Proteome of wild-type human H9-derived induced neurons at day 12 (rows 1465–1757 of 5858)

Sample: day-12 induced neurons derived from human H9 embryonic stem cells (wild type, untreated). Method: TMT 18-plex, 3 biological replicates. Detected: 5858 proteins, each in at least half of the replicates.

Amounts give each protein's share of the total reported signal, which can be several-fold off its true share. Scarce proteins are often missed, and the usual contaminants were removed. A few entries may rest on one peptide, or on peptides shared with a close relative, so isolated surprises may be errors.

gene	abundance (ppm)
CUL9	180
LRRC40	180
USP9X	180
LMAN2	180
SRSF1	180
TRRAP	180
CEND1	180
HP1BP3	180
DNTTIP2	180
ZC3H11A	180
MYO1B	180
DENR	180
SEC11A	180
PRKG1	180
CHMP1B	180
OS9	180
APRT	180
FSD1	180
DCAF7	180
PCCA	180
YARS2	180
SKIC8	180
CBX5	180
OSBP	180
RBPJ	180
PTPN11	180
ATAD2B	180
HAGH	180
NEUROG2	180
ACOT13	180
TERF2IP	180
LGALS3BP	180
UTP15	180
BPHL	180
DNAJC7	180
ELOC	180
MARK2	180
CORO1B	180
ASAP1	180
TRIP12	180
SELENBP1	180
YWHAQ	180
CAPN1	180
TRIM71	180
FOCAD	180
SNCA	180
WIZ	180
PPAT	180
USP15	180
RTN3	180
TP53I3	180
FKBP8	180
ENO2	180
WDR70	180
DBT	180
MYO9B	180
GXYLT1	180
WDR36	180
TXNL1	170
MECR	170
RTN1	170
CYCS	170
STXBP3	170
TPD52L2	170
RBM12B	170
CCDC51	170
MYG1	170
OGA	170
CDKN2AIP	170
SNU13	170
RPA3	170
CHD1	170
CREBBP	170
TCAF1	170
ANKHD1	170
ABAT	170
RSF1	170
ZC3H13	170
BPTF	170
SEPTIN6	170
SUDS3	170
OSBPL8	170
ADSL	170
FAM20B	170
FERMT2	170
ZC3H14	170
AHCY	170
GLG1	170
P4HA1	170
SNRPD2	170
RAD21	170
SNX12	170
TRNT1	170
DICER1	170
GNAI2	170
GAA	170
PKN1	170
SOX11	170
RPS8	170
NUDT9	170
DNMT1	170
MRPS5	170
ARF6	170
TXNDC17	170
RNPEP	170
NUP160	170
RBM27	170
MAN2B1	170
ASH2L	170
RICTOR	170
VPS18	170
SRP9	170
DCUN1D1	170
PGM2	170
TRIM36	170
NUP62	170
TSC2	170
PTPRS	170
ACBD3	170
MB21D2	170
VCPIP1	170
GTPBP10	170
PPFIA1	170
GNAI1	170
RNASEH2B	170
PICALM	170
DNAJB1	170
ERO1A	170
MRPL30	170
ANP32B	170
PMF1	170
ARHGEF2	170
HMBS	170
NDUFS3	170
SUMO1	170
PPP2R2A	170
BIRC6	170
MCM5	170
TRMT1L	170
PSMD4	170
GYG1	170
PRKRA	170
NDUFA10	170
SIRT2	170
CYB5R3	170
HDAC2	170
NRP2	170
KYAT3	170
PSD3	170
FGD4	170
GFM1	170
KLC2	170
MANF	170
FEN1	170
CACYBP	170
DDX24	170
RPL35A	170
GMIP	170
POLR2E	160
CPSF3	160
SDHB	160
SART3	160
CHMP4A	160
ATP5ME	160
GATAD2B	160
ALDH1L2	160
PRP4K	160
ATL2	160
SDF2	160
VPS16	160
SYNJ2BP	160
MARCKSL1	160
GPM6B	160
VASP	160
NCAPH	160
GBF1	160
PEX19	160
RPRD2	160
MRPL15	160
SARM1	160
PCMT1	160
UBE2L3	160
SF1	160
AIFM1	160
SNRPB2	160
METTL3	160
LSM5	160
RPL30	160
SLC25A12	160
LUC7L2	160
AP1G1	160
HECTD3	160
UBE2I	160
PDCL3	160
MYCBP2	160
EMC1	160
COQ6	160
LONP1	160
BMS1	160
PDCD5	160
EBNA1BP2	160
SH3GLB2	160
MRPL24	160
P2RX3	160
CFDP1	160
GNB4	160
AKAP9	160
WDR33	160
CRYZL1	160
NSD3	160
RGS10	160
NHERF1	160
SIPA1L3	160
PSMA3	160
CHORDC1	160
FMR1	160
PI4KA	160
MRTFB	160
CAT	160
SH3PXD2B	160
BRSK2	160
POLR3B	160
RPS27	160
VPS45	160
SCRN1	160
AP3B1	160
CMSS1	160
RPL26	160
MIA2	160
DDX19B	160
ARHGDIA	160
PRPS2	160
PRPF3	160
ZNF516	160
CENPV	160
ELMOD2	160
EP400	160
CHD8	160
WASHC5	160
THOC1	160
ACTL6B	160
PPP1R8	160
RPS17	160
NAMPT	160
RAB4B	160
KIN	160
PIP4K2C	160
FAM118B	160
RABL3	160
SYF2	160
GNAI3	160
PRKRIP1	160
ATP2B1	150
GOPC	150
IDI1	150
NHLRC2	150
HPCA	150
ATP1A1	150
MTMR12	150
RNF214	150
ACADSB	150
ELAVL2	150
FXR2	150
GRSF1	150
FTSJ3	150
MAST1	150
ETF1	150
SEC24B	150
STT3A	150
GNA12	150
RSRC1	150
CPT2	150
OAT	150
PELP1	150
ALDH5A1	150
RAB13	150
SEPTIN3	150
NEK7	150
COG1	150
MORC2	150
AHNAK	150
ETHE1	150
GUK1	150
TMEM132A	150
H1-0	150
REEP4	150
NIT1	150
EXOC5	150
ZEB1	150
AASDHPPT	150
IKBIP	150
SESTD1	150
SPRYD4	150